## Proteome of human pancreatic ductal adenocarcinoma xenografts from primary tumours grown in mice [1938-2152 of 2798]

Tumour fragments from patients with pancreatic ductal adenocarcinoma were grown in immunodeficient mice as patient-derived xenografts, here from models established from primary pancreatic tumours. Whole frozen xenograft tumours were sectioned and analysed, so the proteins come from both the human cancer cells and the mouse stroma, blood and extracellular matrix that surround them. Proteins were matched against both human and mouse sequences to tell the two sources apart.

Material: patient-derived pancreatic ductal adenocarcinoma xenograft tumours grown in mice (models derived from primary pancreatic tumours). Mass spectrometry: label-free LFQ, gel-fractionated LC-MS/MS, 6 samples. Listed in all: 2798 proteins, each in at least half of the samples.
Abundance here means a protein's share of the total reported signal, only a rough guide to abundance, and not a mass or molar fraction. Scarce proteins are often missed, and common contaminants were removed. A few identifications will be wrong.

| Gene | Accession | Name | Matched species | Amount (ppm) | Detected in |
| --- | --- | --- | --- | --- | --- |
| Tmem256 | Q5F285 | Transmembrane protein 256 | Mus musculus | 24 | 4/6 |
| Tufm | Q8BFR5 | Elongation factor Tu, mitochondrial | Mus musculus | 24 | 6/6 |
| PRPF40A | O75400 | Pre-mRNA-processing factor 40 homolog A | Homo sapiens | 24 | 5/6 |
| PLCB3 | Q01970 | 1-phosphatidylinositol 4,5-bisphosphate phosphodiesterase beta-3 | Homo sapiens | 24 | 6/6 |
| Ikbip | Q9DBZ1 | Inhibitor of nuclear factor kappa-B kinase-interacting protein | Mus musculus | 24 | 5/6 |
| ABI3BP | Q7Z7G0 | Target of Nesh-SH3 | Homo sapiens | 24 | 4/6 |
| MICU2 | Q8IYU8 | Calcium uptake protein 2, mitochondrial | Homo sapiens | 24 | 5/6 |
| Cnn2 | Q08093 | Calponin-2 | Mus musculus | 24 | 6/6 |
| Stip1 | Q60864 | Stress-induced-phosphoprotein 1 | Mus musculus | 24 | 4/6 |
| Purb | O35295 | Transcriptional regulator protein Pur-beta | Mus musculus | 24 | 6/6 |
| Ncam1 | P13595 | Neural cell adhesion molecule 1 | Mus musculus | 24 | 6/6 |
| Rpl13a | P19253 | Large ribosomal subunit protein uL13 | Mus musculus | 24 | 5/6 |
| NPEPL1 | Q8NDH3 | Probable aminopeptidase NPEPL1 | Homo sapiens | 24 | 5/6 |
| PFDN4 | Q9NQP4 | Prefoldin subunit 4 | Homo sapiens | 24 | 6/6 |
| Nampt | Q99KQ4 | Nicotinamide phosphoribosyltransferase | Mus musculus | 24 | 4/6 |
| Bola1 | Q9D8S9 | BolA-like protein 1 | Mus musculus | 24 | 5/6 |
| ALDH3A2 | P51648 | Aldehyde dehydrogenase family 3 member A2 | Homo sapiens | 24 | 6/6 |
| Tmem43 | Q9DBS1 | Transmembrane protein 43 | Mus musculus | 24 | 6/6 |
| Sgpl1 | Q8R0X7 | Sphingosine-1-phosphate lyase 1 | Mus musculus | 24 | 4/6 |
| PMPCB | O75439 | Mitochondrial-processing peptidase subunit beta | Homo sapiens | 23 | 6/6 |
| TMEM97 | Q5BJF2 | Sigma intracellular receptor 2 | Homo sapiens | 23 | 4/6 |
| NCBP1 | Q09161 | Nuclear cap-binding protein subunit 1 | Homo sapiens | 23 | 6/6 |
| CIAO2B | Q9Y3D0 | Cytosolic iron-sulfur assembly component 2B | Homo sapiens | 23 | 6/6 |
| MVD | P53602 | Diphosphomevalonate decarboxylase | Homo sapiens | 23 | 5/6 |
| FAM114A1 | Q8IWE2 | Protein NOXP20 | Homo sapiens | 23 | 6/6 |
| CBR4 | Q8N4T8 | 3-oxoacyl-[acyl-carrier-protein] reductase | Homo sapiens | 23 | 4/6 |
| PSMG1 | O95456 | Proteasome assembly chaperone 1 | Homo sapiens | 23 | 5/6 |
| CKAP5 | Q14008 | Cytoskeleton-associated protein 5 | Homo sapiens | 23 | 6/6 |
| Atp6v0d2 | Q80SY3 | V-type proton ATPase subunit d 2 | Mus musculus | 23 | 3/6 |
| GGH | Q92820 | Gamma-glutamyl hydrolase | Homo sapiens | 23 | 3/6 |
| COG4 | Q9H9E3 | Conserved oligomeric Golgi complex subunit 4 | Homo sapiens | 23 | 5/6 |
| Cd81 | P35762 | CD81 antigen | Mus musculus | 23 | 4/6 |
| VCAN | P13611 | Versican core protein | Homo sapiens | 23 | 5/6 |
| PTTG1IP | P53801 | Pituitary tumor-transforming gene 1 protein-interacting protein | Homo sapiens | 23 | 4/6 |
| Atp1b3 | P97370 | Sodium/potassium-transporting ATPase subunit beta-3 | Mus musculus | 23 | 5/6 |
| SMCHD1 | A6NHR9 | Structural maintenance of chromosomes flexible hinge domain-containing protein 1 | Homo sapiens | 23 | 5/6 |
| SCIN | Q9Y6U3 | Scinderin | Homo sapiens | 23 | 5/6 |
| AP1G2 | O75843 | AP-1 complex subunit gamma-like 2 | Homo sapiens | 23 | 5/6 |
| Ddah1 | Q9CWS0 | N(G),N(G)-dimethylarginine dimethylaminohydrolase 1 | Mus musculus | 23 | 4/6 |
| RPA1 | P27694 | Replication protein A 70 kDa DNA-binding subunit | Homo sapiens | 23 | 6/6 |
| Naglu | O88325 | Alpha-N-acetylglucosaminidase | Mus musculus | 23 | 5/6 |
| Pdlim2 | Q8R1G6 | PDZ and LIM domain protein 2 | Mus musculus | 23 | 5/6 |
| SIAE | Q9HAT2 | Sialate O-acetylesterase | Homo sapiens | 23 | 6/6 |
| HDLBP | Q00341 | Vigilin | Homo sapiens | 23 | 6/6 |
| NUDT2 | P50583 | Bis(5'-nucleosyl)-tetraphosphatase [asymmetrical] | Homo sapiens | 23 | 6/6 |
| MAN2B1 | O00754 | Lysosomal alpha-mannosidase | Homo sapiens | 23 | 6/6 |
| PPP6R3 | Q5H9R7 | Serine/threonine-protein phosphatase 6 regulatory subunit 3 | Homo sapiens | 23 | 6/6 |
| Mdp1 | Q9D967 | Magnesium-dependent phosphatase 1 | Mus musculus | 23 | 6/6 |
| Vcl | Q64727 | Vinculin | Mus musculus | 23 | 5/6 |
| Scarb2 | O35114 | Lysosome membrane protein 2 | Mus musculus | 23 | 5/6 |
| SKIC8 | Q9GZS3 | Superkiller complex protein 8 | Homo sapiens | 23 | 6/6 |
| Copz2 | Q9JHH9 | Coatomer subunit zeta-2 | Mus musculus | 23 | 4/6 |
| MRPL28 | Q13084 | Large ribosomal subunit protein bL28m | Homo sapiens | 23 | 5/6 |
| NDUFAF2 | Q8N183 | NADH dehydrogenase [ubiquinone] 1 alpha subcomplex assembly factor 2 | Homo sapiens | 22 | 4/6 |
| Lama4 | P97927 | Laminin subunit alpha-4 | Mus musculus | 22 | 5/6 |
| Chchd3 | Q9CRB9 | MICOS complex subunit Mic19 | Mus musculus | 22 | 5/6 |
| Chchd2 | Q9D1L0 | Coiled-coil-helix-coiled-coil-helix domain-containing protein 2 | Mus musculus | 22 | 4/6 |
| ACADS | P16219 | Short-chain specific acyl-CoA dehydrogenase, mitochondrial | Homo sapiens | 22 | 6/6 |
| Cat | P24270 | Catalase | Mus musculus | 22 | 6/6 |
| TMEM165 | Q9HC07 | Putative divalent cation/proton antiporter TMEM165 | Homo sapiens | 22 | 5/6 |
| Commd7 | Q8BG94 | COMM domain-containing protein 7 | Mus musculus | 22 | 5/6 |
| ESYT2 | A0FGR8 | Extended synaptotagmin-2 | Homo sapiens | 22 | 6/6 |
| PROCR | Q9UNN8 | Endothelial protein C receptor | Homo sapiens | 22 | 5/6 |
| Rnf213 | E9Q555 | E3 ubiquitin-protein ligase RNF213 | Mus musculus | 22 | 4/6 |
| Ndufb4 | Q9CQC7 | NADH dehydrogenase [ubiquinone] 1 beta subcomplex subunit 4 | Mus musculus | 22 | 4/6 |
| Cd44 | P15379 | CD44 antigen | Mus musculus | 22 | 5/6 |
| Rras | P10833 | Ras-related protein R-Ras | Mus musculus | 22 | 5/6 |
| Fam162a | Q9D6U8 | Protein FAM162A | Mus musculus | 22 | 3/6 |
| Pla2g4a | P47713 | Cytosolic phospholipase A2 | Mus musculus | 22 | 5/6 |
| UCHL5 | Q9Y5K5 | Ubiquitin carboxyl-terminal hydrolase isozyme L5 | Homo sapiens | 22 | 6/6 |
| HM13 | Q8TCT9 | Signal peptide peptidase | Homo sapiens | 22 | 5/6 |
| Kpna3 | O35344 | Importin subunit alpha-4 | Mus musculus | 22 | 6/6 |
| Plbd2 | Q3TCN2 | Putative phospholipase B-like 2 | Mus musculus | 22 | 5/6 |
| Bola2 | Q8BGS2 | BolA-like protein 2 | Mus musculus | 21 | 6/6 |
| FAM83H | Q6ZRV2 | Protein FAM83H | Homo sapiens | 21 | 6/6 |
| Slit3 | Q9WVB4 | Slit homolog 3 protein | Mus musculus | 21 | 5/6 |
| SNX4 | O95219 | Sorting nexin-4 | Homo sapiens | 21 | 6/6 |
| STAMBP | O95630 | STAM-binding protein | Homo sapiens | 21 | 5/6 |
| Prep | Q9QUR6 | Prolyl endopeptidase | Mus musculus | 21 | 6/6 |
| Apom | Q9Z1R3 | Apolipoprotein M | Mus musculus | 21 | 5/6 |
| PDS5A | Q29RF7 | Sister chromatid cohesion protein PDS5 homolog A | Homo sapiens | 21 | 6/6 |
| KIAA1217 | Q5T5P2 | Sickle tail protein homolog | Homo sapiens | 21 | 5/6 |
| PSMG2 | Q969U7 | Proteasome assembly chaperone 2 | Homo sapiens | 21 | 5/6 |
| GOLPH3L | Q9H4A5 | Golgi phosphoprotein 3-like | Homo sapiens | 21 | 4/6 |
| Comt | O88587 | Catechol O-methyltransferase | Mus musculus | 21 | 3/6 |
| Pgm1 | Q9D0F9 | Phosphoglucomutase-1 | Mus musculus | 21 | 5/6 |
| Hnrnpl | Q8R081 | Heterogeneous nuclear ribonucleoprotein L | Mus musculus | 21 | 3/6 |
| GMPR2 | Q9P2T1 | GMP reductase 2 | Homo sapiens | 21 | 6/6 |
| Myh11 | O08638 | Myosin-11 | Mus musculus | 21 | 6/6 |
| PPP1R12A/PPP1R12B | O14974 | Protein phosphatase 1 regulatory subunit 12A | Homo sapiens | 21 | 6/6 |
| Coro1c | Q9WUM4 | Coronin-1C | Mus musculus | 21 | 6/6 |
| MRE11 | P49959 | Double-strand break repair protein MRE11 | Homo sapiens | 21 | 6/6 |
| Anxa7 | Q07076 | Annexin A7 | Mus musculus | 21 | 6/6 |
| SDF4 | Q9BRK5 | 45 kDa calcium-binding protein | Homo sapiens | 21 | 5/6 |
| Ctsl | P06797 | Procathepsin L | Mus musculus | 21 | 4/6 |
| NOP2 | P46087 | 28S rRNA (cytosine(4447)-C(5))-methyltransferase | Homo sapiens | 21 | 5/6 |
| ZC3HAV1 | Q7Z2W4 | Zinc finger CCCH-type antiviral protein 1 | Homo sapiens | 21 | 6/6 |
| Dars1 | Q922B2 | Aspartate--tRNA ligase, cytoplasmic | Mus musculus | 21 | 5/6 |
| TAGLN | Q01995 | Transgelin | Homo sapiens | 21 | 3/6 |
| NCBP2 | P52298 | Nuclear cap-binding protein subunit 2 | Homo sapiens | 21 | 6/6 |
| GALK1 | P51570 | Galactokinase | Homo sapiens | 21 | 6/6 |
| Mtap | Q9CQ65 | S-methyl-5'-thioadenosine phosphorylase | Mus musculus | 20 | 4/6 |
| LYPLAL1 | Q5VWZ2 | Lysophospholipase-like protein 1 | Homo sapiens | 20 | 5/6 |
| Ssb | P32067 | Lupus La protein homolog | Mus musculus | 20 | 6/6 |
| YBX3 | P16989 | Y-box-binding protein 3 | Homo sapiens | 20 | 6/6 |
| DTX3L | Q8TDB6 | E3 ubiquitin-protein ligase DTX3L | Homo sapiens | 20 | 4/6 |
| PODXL | O00592 | Podocalyxin | Homo sapiens | 20 | 4/6 |
| Adpgk | Q8VDL4 | ADP-dependent glucokinase | Mus musculus | 20 | 5/6 |
| Itgax/Itgad | Q9QXH4 | Integrin alpha-X | Mus musculus | 20 | 3/6 |
| Gatd1 | Q8BFQ8 | Glutamine amidotransferase-like class 1 domain-containing protein 1 | Mus musculus | 20 | 6/6 |
| Gm10110 | Q91YZ8 | Polyadenylate-binding protein | Mus musculus | 20 | 5/6 |
| Gdi1 | P50396 | Rab GDP dissociation inhibitor alpha | Mus musculus | 20 | 6/6 |
| WASL | O00401 | Actin nucleation-promoting factor WASL | Homo sapiens | 20 | 6/6 |
| Ndufb11 | O09111 | NADH dehydrogenase [ubiquinone] 1 beta subcomplex subunit 11, mitochondrial | Mus musculus | 20 | 3/6 |
| GLRX | P35754 | Glutaredoxin-1 | Homo sapiens | 20 | 4/6 |
| PCCA | P05165 | Propionyl-CoA carboxylase alpha chain, mitochondrial | Homo sapiens | 20 | 5/6 |
| Fahd1 | Q8R0F8 | Oxaloacetate tautomerase FAHD1, mitochondrial | Mus musculus | 20 | 6/6 |
| MAP1S | Q66K74 | Microtubule-associated protein 1S | Homo sapiens | 20 | 6/6 |
| ARMC10 | Q8N2F6 | Armadillo repeat-containing protein 10 | Homo sapiens | 20 | 6/6 |
| Gstt3 | Q99L20 | Glutathione S-transferase theta-3 | Mus musculus | 20 | 6/6 |
| Hspa4 | Q61316 | Heat shock 70 kDa protein 4 | Mus musculus | 20 | 5/6 |
| MRPL55 | Q7Z7F7 | Large ribosomal subunit protein mL55 | Homo sapiens | 20 | 4/6 |
| Psmd5 | Q8BJY1 | 26S proteasome non-ATPase regulatory subunit 5 | Mus musculus | 20 | 6/6 |
| Cct5 | P80316 | T-complex protein 1 subunit epsilon | Mus musculus | 20 | 5/6 |
| Qars1 | Q8BML9 | Glutamine--tRNA ligase | Mus musculus | 20 | 6/6 |
| CEACAM1 | P13688 | Cell adhesion molecule CEACAM1 | Homo sapiens | 20 | 4/6 |
| MPRIP | Q6WCQ1 | Myosin phosphatase Rho-interacting protein | Homo sapiens | 20 | 6/6 |
| Pdlim4 | P70271 | PDZ and LIM domain protein 4 | Mus musculus | 20 | 5/6 |
| Dpp7 | Q9ET22 | Dipeptidyl peptidase 2 | Mus musculus | 20 | 4/6 |
| CHRAC1 | Q9NRG0 | Chromatin accessibility complex protein 1 | Homo sapiens | 19 | 4/6 |
| Cs | Q9CZU6 | Citrate synthase, mitochondrial | Mus musculus | 19 | 3/6 |
| DDX23 | Q9BUQ8 | Probable ATP-dependent RNA helicase DDX23 | Homo sapiens | 19 | 6/6 |
| SLC16A3 | O15427 | Monocarboxylate transporter 4 | Homo sapiens | 19 | 4/6 |
| OVCA2 | Q8WZ82 | Esterase OVCA2 | Homo sapiens | 19 | 6/6 |
| Nceh1 | Q8BLF1 | Neutral cholesterol ester hydrolase 1 | Mus musculus | 19 | 4/6 |
| ATOX1 | O00244 | Copper transport protein ATOX1 | Homo sapiens | 19 | 4/6 |
| Ckm | P07310 | Creatine kinase M-type | Mus musculus | 19 | 3/6 |
| Bcat2 | O35855 | Branched-chain-amino-acid aminotransferase, mitochondrial | Mus musculus | 19 | 5/6 |
| DHRS1 | Q96LJ7 | Dehydrogenase/reductase SDR family member 1 | Homo sapiens | 19 | 5/6 |
| PTK7 | Q13308 | Inactive tyrosine-protein kinase 7 | Homo sapiens | 19 | 5/6 |
| MSRA | Q9UJ68 | Mitochondrial peptide methionine sulfoxide reductase | Homo sapiens | 19 | 5/6 |
| Mvp | Q9EQK5 | Major vault protein | Mus musculus | 19 | 5/6 |
| Rcn1 | Q05186 | Reticulocalbin-1 | Mus musculus | 19 | 5/6 |
| GBE1 | Q04446 | 1,4-alpha-glucan-branching enzyme | Homo sapiens | 19 | 6/6 |
| ABR | Q12979 | Active breakpoint cluster region-related protein | Homo sapiens | 19 | 6/6 |
| PDCL3 | Q9H2J4 | Phosducin-like protein 3 | Homo sapiens | 19 | 5/6 |
| Acyp1 | P56376 | Acylphosphatase-1 | Mus musculus | 19 | 5/6 |
| Atp6v1c1 | Q9Z1G3 | V-type proton ATPase subunit C 1 | Mus musculus | 19 | 6/6 |
| SUPT6H | Q7KZ85 | Transcription elongation factor SPT6 | Homo sapiens | 19 | 6/6 |
| Elavl1 | P70372 | ELAV-like protein 1 | Mus musculus | 19 | 6/6 |
| Gsr | P47791 | Glutathione reductase, mitochondrial | Mus musculus | 19 | 5/6 |
| GATM | P50440 | Glycine amidinotransferase, mitochondrial | Homo sapiens | 19 | 3/6 |
| Gns | Q8BFR4 | N-acetylglucosamine-6-sulfatase | Mus musculus | 19 | 4/6 |
| TCOF1 | Q13428 | Treacle protein | Homo sapiens | 19 | 5/6 |
| ENDOD1 | O94919 | Endonuclease domain-containing 1 protein | Homo sapiens | 19 | 5/6 |
| Ap1b1 | O35643 | AP-1 complex subunit beta-1 | Mus musculus | 19 | 5/6 |
| Nucb2 | P81117 | Nucleobindin-2 | Mus musculus | 19 | 6/6 |
| Eif3b | Q8JZQ9 | Eukaryotic translation initiation factor 3 subunit B | Mus musculus | 19 | 6/6 |
| SSH3 | Q8TE77 | Protein phosphatase Slingshot homolog 3 | Homo sapiens | 19 | 4/6 |
| GBF1 | Q92538 | Golgi-specific brefeldin A-resistance guanine nucleotide exchange factor 1 | Homo sapiens | 18 | 6/6 |
| RHEB | Q15382 | GTP-binding protein Rheb | Homo sapiens | 18 | 4/6 |
| COPG2 | Q9UBF2 | Coatomer subunit gamma-2 | Homo sapiens | 18 | 6/6 |
| SEPTIN10 | Q9P0V9 | Septin-10 | Homo sapiens | 18 | 5/6 |
| PCDH1 | Q08174 | Protocadherin-1 | Homo sapiens | 18 | 5/6 |
| AKR1B1 | P15121 | Aldo-keto reductase family 1 member B1 | Homo sapiens | 18 | 3/6 |
| SP100 | P23497 | Nuclear autoantigen Sp-100 | Homo sapiens | 18 | 6/6 |
| MRPL4 | Q9BYD3 | Large ribosomal subunit protein uL4m | Homo sapiens | 18 | 4/6 |
| Klkb1 | P26262 | Plasma kallikrein | Mus musculus | 18 | 5/6 |
| ACAD8 | Q9UKU7 | Isobutyryl-CoA dehydrogenase, mitochondrial | Homo sapiens | 18 | 5/6 |
| NIF3L1 | Q9GZT8 | NIF3-like protein 1 | Homo sapiens | 18 | 5/6 |
| Fabp3 | P11404 | Fatty acid-binding protein, heart | Mus musculus | 18 | 3/6 |
| Stx12 | Q9ER00 | Syntaxin-12 | Mus musculus | 18 | 5/6 |
| PPT1 | P50897 | Palmitoyl-protein thioesterase 1 | Homo sapiens | 18 | 4/6 |
| Isg15 | Q64339 | Ubiquitin-like protein ISG15 | Mus musculus | 18 | 4/6 |
| MPI | P34949 | Mannose-6-phosphate isomerase | Homo sapiens | 18 | 4/6 |
| AGFG1 | P52594 | Arf-GAP domain and FG repeat-containing protein 1 | Homo sapiens | 18 | 5/6 |
| AACS | Q86V21 | Acetoacetyl-CoA synthetase | Homo sapiens | 18 | 6/6 |
| ACSF2 | Q96CM8 | Medium-chain acyl-CoA ligase ACSF2, mitochondrial | Homo sapiens | 18 | 5/6 |
| AGK | Q53H12 | Acylglycerol kinase, mitochondrial | Homo sapiens | 18 | 6/6 |
| Vasp | P70460 | Vasodilator-stimulated phosphoprotein | Mus musculus | 18 | 6/6 |
| Glo1 | Q9CPU0 | Lactoylglutathione lyase | Mus musculus | 18 | 3/6 |
| Myo9b | Q9QY06 | Unconventional myosin-IXb | Mus musculus | 18 | 3/6 |
| Eea1 | Q8BL66 | Early endosome antigen 1 | Mus musculus | 18 | 5/6 |
| EIF2B1 | Q14232 | Translation initiation factor eIF2B subunit alpha | Homo sapiens | 18 | 4/6 |
| Pon3 | Q62087 | Serum paraoxonase/lactonase 3 | Mus musculus | 18 | 6/6 |
| Ass1 | P16460 | Argininosuccinate synthase | Mus musculus | 18 | 5/6 |
| PDIA5 | Q14554 | Protein disulfide-isomerase A5 | Homo sapiens | 18 | 6/6 |
| LNPEP | Q9UIQ6 | Leucyl-cystinyl aminopeptidase | Homo sapiens | 18 | 6/6 |
| PDS5B | Q9NTI5 | Sister chromatid cohesion protein PDS5 homolog B | Homo sapiens | 18 | 6/6 |
| Cspg4 | Q8VHY0 | Chondroitin sulfate proteoglycan 4 | Mus musculus | 18 | 5/6 |
| Rars1 | Q9D0I9 | Arginine--tRNA ligase, cytoplasmic | Mus musculus | 18 | 6/6 |
| Mfge8 | P21956 | Lactadherin | Mus musculus | 18 | 3/6 |
| RGS10 | O43665 | Regulator of G-protein signaling 10 | Homo sapiens | 18 | 4/6 |
| UBL4A | P11441 | Ubiquitin-like protein 4A | Homo sapiens | 18 | 5/6 |
| Gpld1 | O70362 | Phosphatidylinositol-glycan-specific phospholipase D | Mus musculus | 17 | 5/6 |
| KLC4 | Q9NSK0 | Kinesin light chain 4 | Homo sapiens | 17 | 4/6 |
| CUL2 | Q13617 | Cullin-2 | Homo sapiens | 17 | 6/6 |
| SUN1 | O94901 | SUN domain-containing protein 1 | Homo sapiens | 17 | 5/6 |
| SPINT2 | O43291 | Kunitz-type protease inhibitor 2 | Homo sapiens | 17 | 6/6 |
| Lap3 | Q9CPY7 | Cytosol aminopeptidase | Mus musculus | 17 | 6/6 |
| PDHX | O00330 | Pyruvate dehydrogenase protein X component, mitochondrial | Homo sapiens | 17 | 6/6 |
| Uqcrq | Q9CQ69 | Cytochrome b-c1 complex subunit 8 | Mus musculus | 17 | 4/6 |
| DERA | Q9Y315 | Deoxyribose-phosphate aldolase | Homo sapiens | 17 | 5/6 |
| Mpeg1 | A1L314 | Macrophage-expressed gene 1 protein | Mus musculus | 17 | 3/6 |
| SHTN1 | A0MZ66 | Shootin-1 | Homo sapiens | 17 | 4/6 |
| COA7 | Q96BR5 | Cytochrome c oxidase assembly factor 7 | Homo sapiens | 17 | 4/6 |
| SART1 | O43290 | U4/U6.U5 tri-snRNP-associated protein 1 | Homo sapiens | 17 | 6/6 |
| NAT10 | Q9H0A0 | RNA cytidine acetyltransferase | Homo sapiens | 17 | 5/6 |
| GLA | P06280 | Alpha-galactosidase A | Homo sapiens | 17 | 5/6 |
| Hadh | Q61425 | Hydroxyacyl-coenzyme A dehydrogenase, mitochondrial | Mus musculus | 17 | 5/6 |
| Pgrmc1 | O55022 | Membrane-associated progesterone receptor component 1 | Mus musculus | 17 | 4/6 |
| UBLCP1 | Q8WVY7 | Ubiquitin-like domain-containing CTD phosphatase 1 | Homo sapiens | 17 | 5/6 |
| COQ9 | O75208 | Ubiquinone biosynthesis protein COQ9, mitochondrial | Homo sapiens | 17 | 6/6 |
| TAP1 | Q03518 | Antigen peptide transporter 1 | Homo sapiens | 17 | 5/6 |
| GAA | P10253 | Lysosomal alpha-glucosidase | Homo sapiens | 17 | 3/6 |